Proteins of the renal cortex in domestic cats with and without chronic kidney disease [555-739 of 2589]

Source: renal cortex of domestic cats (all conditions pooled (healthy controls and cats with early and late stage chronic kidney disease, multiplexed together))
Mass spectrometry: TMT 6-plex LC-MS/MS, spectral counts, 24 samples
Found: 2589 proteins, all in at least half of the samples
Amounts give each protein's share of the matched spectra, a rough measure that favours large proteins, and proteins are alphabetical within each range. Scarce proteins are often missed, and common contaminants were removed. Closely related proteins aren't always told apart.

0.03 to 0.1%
A0ABI7VVB3, ADP/ATP translocase
A0ABI7XI82, Prealbumin-like fold domain-containing protein
A0ABI7XR57, Ig-like domain-containing protein
A0ABI7Y1J8, Ig-like domain-containing protein
A0ABI8AGE4, Carbonyl reductase 1
ACOT9, HotDog ACOT-type domain-containing protein
ADSS2, Adenylosuccinate synthetase isozyme 2
AFMID, BD-FAE-like domain-containing protein
AGPAT5, Phospholipid/glycerol acyltransferase domain-containing protein
AHCYL2, S-adenosyl-L-homocysteine hydrolase NAD binding domain-containing protein
AKAP12, A kinase-anchoring proteins AKAP-5 and AKAP-12 calmodulin (CaM)-binding domain-containing protein
ALDH18A1, Delta-1-pyrroline-5-carboxylate synthase
ANP32A, Acidic leucine-rich nuclear phosphoprotein 32 family member
ANXA11, Annexin
ANXA13, Annexin
AOC1, Amine oxidase
API5, Apoptosis inhibitor 5
ARHGAP1, Rho GTPase activating protein 1
ATL3, GB1/RHD3-type G domain-containing protein
ATP5PF, ATP synthase peripheral stalk subunit F6, mitochondrial
ATP6V0A1, V-type proton ATPase subunit a
ATP6V1B1, Vacuolar proton pump subunit B
BDH2, Dehydrogenase/reductase SDR family member 6
BIN1, Bridging integrator 1
BLVRB, NAD(P)-binding domain-containing protein
BPNT1, 3'(2'),5'-bisphosphate nucleotidase 1
CAPG, Gelsolin-like domain-containing protein
CAPZA2, F-actin-capping protein subunit alpha-2
CAST, Calpastatin
CBLIF, FAD/NAD(P)-binding domain-containing protein
CFI, Acrosin
CKMT1B, Creatine kinase U-type, mitochondrial
CLIC1, Chloride intracellular channel protein
CLIC5, Chloride intracellular channel protein
CMBL, Carboxymethylenebutenolidase homolog
CNDP1, Peptidase M20 dimerisation domain-containing protein
CNN2, Calponin
COPS4, COP9 signalosome complex subunit 4
COX5B, Cytochrome c oxidase subunit 5B, mitochondrial
CRYM, Ketimine reductase mu-crystallin
CSRP2, Cysteine and glycine-rich protein 2
CTNNB1, Catenin beta 1
CTTN, SH3 domain-containing protein
CYB5R1, NADH-cytochrome b5 reductase
DDOST, Dolichyl-diphosphooligosaccharide--protein glycosyltransferase 48 kDa subunit
DDX39B, RNA helicase
DNAJA3, DnaJ heat shock protein family (Hsp40) member A3
ECHDC2, Enoyl-CoA hydratase domain containing 2
ECI1, Enoyl-CoA delta isomerase 1
EHD2, EH domain containing 2
EIF2S1, Eukaryotic translation initiation factor 2 subunit 1
EIF2S3, protein-synthesizing GTPase
EIF3B, Eukaryotic translation initiation factor 3 subunit B
EIF4G1, Eukaryotic translation initiation factor 4 gamma 1
ERAP1, Aminopeptidase
F2, Prothrombin
FAHD1, Oxaloacetate tautomerase FAHD1, mitochondrial
FARP1, FERM, ARHGEF and pleckstrin domain-containing protein 1
FBLN1, Fibulin-1
FBP2, Fructose-1,6-bisphosphatase isozyme 2
FHL1, LIM zinc-binding domain-containing protein
FKBP5, peptidylprolyl isomerase
GALM, Aldose 1-epimerase
GCAT, Aminotransferase class I/classII large domain-containing protein
GCN1, TOG domain-containing protein
GFM1, Elongation factor G, mitochondrial
GFPT1, glutamine--fructose-6-phosphate transaminase (isomerizing)
GLRX3, Thioredoxin domain-containing protein
GNB1, G protein subunit beta 1
GNB2, G protein subunit beta 2
GNPAT, Dihydroxyacetone phosphate acyltransferase
GPD1L, Glycerol-3-phosphate dehydrogenase
GPT, alanine transaminase
H3-3B, Histone H3
HARS1, Histidine--tRNA ligase, cytoplasmic
HDGF, PWWP domain-containing protein
HMGB1, HMG box domain-containing protein
HNRNPH1, RRM domain-containing protein
HOGA1, 4-hydroxy-2-oxoglutarate aldolase, mitochondrial
HSD11B2, 11-beta-hydroxysteroid dehydrogenase type 2
HYI, Hydroxypyruvate isomerase (putative)
IDH3G, Isocitrate dehydrogenase
ILK, Scaffold protein ILK
ISOC1, Isochorismatase domain-containing protein 1
ITIH1, Inter-alpha-trypsin inhibitor heavy chain H1
KMO, Kynurenine 3-monooxygenase
KYNU, Kynureninase
LASP1, LIM and SH3 domain protein 1
LGALS1, Galectin
LGALS3BP, Galectin-3-binding protein
LIMA1, LIM zinc-binding domain-containing protein
LIPA, Lipase A, lysosomal acid type
LOC101090225, Eukaryotic translation initiation factor 3 subunit C
LRBA, LPS responsive beige-like anchor protein
LRP1, EGF-like domain-containing protein
LRRC57, Leucine rich repeat containing 57
LTF, Lactotransferrin
MACROH2A1, Macro domain-containing protein
MAT2A, S-adenosylmethionine synthase
ME3, Malic enzyme
MFGE8, Milk fat globule EGF and factor V/VIII domain containing
MGAM, P-type domain-containing protein
MLEC, Malectin domain-containing protein
MMP23B, PNPLA domain-containing protein
MPP1, 55 kDa erythrocyte membrane protein
MRPL12, Large ribosomal subunit protein bL12 oligomerization domain-containing protein
MT-CO2, Cytochrome c oxidase subunit 2
MTAP, S-methyl-5'-thioadenosine phosphorylase
NAAA, N-acylethanolamine-hydrolyzing acid amidase
NAMPT, Nicotinamide phosphoribosyltransferase
NAPA, NSF attachment protein alpha
NIPSNAP2, NIPSNAP domain-containing protein
NMRK1, Complex I-ASHI
NONO, RRM domain-containing protein
NPC2, NPC intracellular cholesterol transporter 2
NQO2, N-ribosyldihydronicotinamide:quinone dehydrogenase 2
NSF, Vesicle-fusing ATPase
NUDC, Nuclear migration protein nudC
NUDT13, NAD(+) diphosphatase
OGDHL, oxoglutarate dehydrogenase (succinyl-transferring)
OPTN, Optineurin
P3H1, Dipeptidyl aminopeptidase III
PABPC1, Polyadenylate-binding protein
PACSIN2, Protein kinase C and casein kinase substrate in neurons 2
PAFAH1B1, Platelet-activating factor acetylhydrolase IB subunit beta
PDXK, Pyridoxal kinase
PFKM, ATP-dependent 6-phosphofructokinase
PLIN2, Perilipin
PLVAP, Plasmalemma vesicle associated protein
PMM2, Phosphomannomutase
PMPCB, Mitochondrial-processing peptidase subunit beta
PPA2, inorganic diphosphatase
PPID, Peptidyl-prolyl cis-trans isomerase D
PPP1CA, Serine/threonine-protein phosphatase
PREP, Prolyl endopeptidase
PSMA6, Proteasome subunit alpha type
PSMC6, AAA+ ATPase domain-containing protein
PSMD11, PCI domain-containing protein
PSMD13, 26S proteasome non-ATPase regulatory subunit 13
PSMD3, PCI domain-containing protein
PSME2, Proteasome activator complex subunit 2
PYROXD2, Pyridine nucleotide-disulfide oxidoreductase domain-containing protein 2
RAB18, Ras-related protein Rab-18
RAB7A, Ras-related protein Rab-7a
RAD23B, UV excision repair protein RAD23
RAP1B, small monomeric GTPase
RDH16, Retinol dehydrogenase 16
RPL10A, Ribosomal protein
RPL12, Large ribosomal subunit protein uL11
RPL3, Large ribosomal subunit protein uL3
RPL4, Large ribosomal subunit protein uL4
RPL7A, 60S ribosomal protein L7a
RPLP0, Large ribosomal subunit protein uL10
RPS12, 40S ribosomal protein S12
RPS2, Small ribosomal subunit protein uS5
RPS7, Small ribosomal subunit protein eS7
RPS8, 40S ribosomal protein S8
RPS9, Small ribosomal subunit protein uS4
RPSA, Small ribosomal subunit protein uS2
RSU1, Disease resistance R13L4/SHOC-2-like LRR domain-containing protein
RTRAF, RNA transcription, translation and transport factor protein
SAMHD1, Deoxynucleoside triphosphate triphosphohydrolase SAMHD1
SAMM50, POTRA domain-containing protein
SARS1, serine--tRNA ligase
SEC14L2, SEC14 like lipid binding 2
SERPIND1, Serpin domain-containing protein
SFXN1, Sideroflexin-1
SHMT1, Serine hydroxymethyltransferase
SLC4A4, Anion exchange protein
SMS, PABS domain-containing protein
SNRNP200, U5 small nuclear ribonucleoprotein 200 kDa helicase
SNX6, PX domain-containing protein
SOD2, Superoxide dismutase
STAT1, Signal transducer and activator of transcription
SUCLG1, Succinate--CoA ligase
THOP1, Thimet oligopeptidase
TLN2, Talin 2
TRIM28, Tripartite motif containing 28
UBE2N, Ubiquitin conjugating enzyme E2 N
UQCRFS1, Cytochrome b-c1 complex subunit Rieske, mitochondrial
UTRN, Utrophin
VAPB, MSP domain-containing protein
VPS26A, VPS26, retromer complex component A
VTN, SMB domain-containing protein
ZYX, Zyxin